## Proteome changes in human PANC-1 cells after 6 h of 500 nM PRLX-93936

PRLX-93936 is an experimental anticancer compound structurally related to erastin, and this study set out to find how it acts. Rather than the erastin-like mechanism usually assumed, its data point to TRIM21-dependent loss of nuclear pore proteins. PANC-1 pancreatic cancer cells were treated with 500 nM of the compound or with DMSO vehicle for 6 hours. Whole-cell proteomes were compared by label-free data-independent mass spectrometry.

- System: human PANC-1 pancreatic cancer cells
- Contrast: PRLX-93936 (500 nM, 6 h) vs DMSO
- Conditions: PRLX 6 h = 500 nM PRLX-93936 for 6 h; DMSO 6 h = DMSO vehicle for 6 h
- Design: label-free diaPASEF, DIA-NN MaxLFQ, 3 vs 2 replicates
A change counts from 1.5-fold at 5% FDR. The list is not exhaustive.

Of 7789 proteins compared, 9 were higher and 46 lower in “PRLX 6 h” than in “DMSO 6 h”.

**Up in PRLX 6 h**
- ETS2 – Protein C-ets-2 | 3.8-fold, 3/3 agree
- CCN1 – CCN family member 1 | 3.2-fold, 3/3 agree
- NUAK2 – NUAK family SNF1-like kinase 2 | 2.8-fold, 3/3 agree
- TNFAIP3 – Tumor necrosis factor alpha-induced protein 3 | 2.8-fold, 3/3 agree
- PLAU – Urokinase-type plasminogen activator | 2.4-fold, 3/3 agree
- CDT1 – DNA replication factor Cdt1 | 2.2-fold, 3/3 agree
- ETS1 – Protein C-ets-1 | 1.8-fold, 3/3 agree
- IRAK2 – Interleukin-1 receptor-associated kinase-like 2 | 1.7-fold, 3/3 agree
- SLBP – Histone RNA hairpin-binding protein | 1.5-fold, 3/3 agree

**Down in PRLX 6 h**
- GLE1 – mRNA export factor GLE1 | 5.7-fold, 3/3 agree
- EID2 – EP300-interacting inhibitor of differentiation 2 | 4.7-fold, 3/3 agree
- NUP214 – Nuclear pore complex protein Nup214 | 3.7-fold, 3/3 agree
- ADAMTS15 – A disintegrin and metalloproteinase with thrombospondin motifs 15 | 3.6-fold, 3/3 agree
- MCL1 – Induced myeloid leukemia cell differentiation protein Mcl-1 | 3.1-fold, 3/3 agree
- NUP35 – Nucleoporin NUP35 | 2.9-fold, 3/3 agree
- SMPD4 – Sphingomyelin phosphodiesterase 4 | 2.8-fold, 3/3 agree
- NUP88 – Nuclear pore complex protein Nup88 | 2.8-fold, 3/3 agree
- AAAS – Aladin | 2.6-fold, 3/3 agree
- NUP155 – Nuclear pore complex protein Nup155 | 2.4-fold, 3/3 agree
- HYLS1 – Centriolar and ciliogenesis-associated protein HYLS1 | 2.4-fold, 3/3 agree
- RGPD5 – RANBP2-like and GRIP domain-containing protein 5/6 | 2.4-fold, 3/3 agree
- TOB2 – Protein Tob2 | 2.4-fold, 3/3 agree
- RGPD8 – RANBP2-like and GRIP domain-containing protein 8 | 2.2-fold, 3/3 agree
- PNMA1 – Paraneoplastic antigen Ma1 | 2.2-fold, 3/3 agree
- ZNF770 – Zinc finger protein 770 | 2.1-fold, 3/3 agree
- FBXO5 – F-box only protein 5 | 2.1-fold, 3/3 agree
- ATF6B – Cyclic AMP-dependent transcription factor ATF-6 beta | 2-fold, 3/3 agree
- ID1 – DNA-binding protein inhibitor ID-1 | 2-fold, 3/3 agree
- CEBPB – CCAAT/enhancer-binding protein beta | 2-fold, 3/3 agree
- CDCA7 – Cell division cycle-associated protein 7 | 1.9-fold, 3/3 agree
- DEPDC1 – DEP domain-containing protein 1A | 1.9-fold, 3/3 agree
- ZIC2 – Zinc finger protein ZIC 2 | 1.9-fold, 3/3 agree
- NUP42 – Nucleoporin NUP42 | 1.9-fold, 3/3 agree
- RANBP2 – E3 SUMO-protein ligase RanBP2 | 1.9-fold, 3/3 agree
- FNIP1 – Folliculin-interacting protein 1 | 1.9-fold, 3/3 agree
- FEM1A – Protein fem-1 homolog A | 1.8-fold, 3/3 agree
- MLF2 – Myeloid leukemia factor 2 | 1.8-fold, 3/3 agree
- NDC1 – Nucleoporin NDC1 | 1.7-fold, 3/3 agree
- CDC25B – M-phase inducer phosphatase 2 | 1.7-fold, 3/3 agree
- AKIRIN2 – Akirin-2 | 1.7-fold, 3/3 agree
- TUT1 – Speckle targeted PIP5K1A-regulated poly(A) polymerase | 1.7-fold, 3/3 agree
- ZBED5 – Zinc finger BED domain-containing protein 5 | 1.7-fold, 3/3 agree
- FAM83D – Protein FAM83D | 1.6-fold, 3/3 agree
- RRP36 – Ribosomal RNA processing protein 36 homolog | 1.6-fold, 3/3 agree
- NUP210 – Nuclear pore membrane glycoprotein 210 | 1.6-fold, 3/3 agree
- RIOK2 – Serine/threonine-protein kinase RIO2 | 1.6-fold, 3/3 agree
- AMD1 – S-adenosylmethionine decarboxylase proenzyme | 1.6-fold, 3/3 agree
- TMEM209 – Transmembrane protein 209 | 1.6-fold, 3/3 agree
- HOXB8 – Homeobox protein Hox-B8 | 1.6-fold, 3/3 agree
- TSPYL1 – Testis-specific Y-encoded-like protein 1 | 1.6-fold, 3/3 agree
- NUP160 – Nuclear pore complex protein Nup160 | 1.5-fold, 3/3 agree
- GGA2 – ADP-ribosylation factor-binding protein GGA2 | 1.5-fold, 3/3 agree
- NUP62 – Nuclear pore glycoprotein p62 | 1.5-fold, 3/3 agree
- TGFB1I1 – Transforming growth factor beta-1-induced transcript 1 protein | 1.5-fold, 3/3 agree
- NUP98 – Nuclear pore complex protein Nup98-Nup96 | 1.5-fold, 3/3 agree

The decreased proteins are dominated by nuclear pore complex components (GLE1, NUP214, NUP88, NUP35, NUP155, NUP62, NDC1, RANBP2 and its RGPD paralogues, AAAS), pointing to selective loss of the nuclear pore. The same shift is much weaker or absent in TRIM21-deficient cells given the drug, implicating this ubiquitin ligase. The short-lived anti-apoptotic protein MCL1 also falls, while immediate-early and inflammatory-response proteins such as CCN1, TNFAIP3, ETS2 and PLAU rise.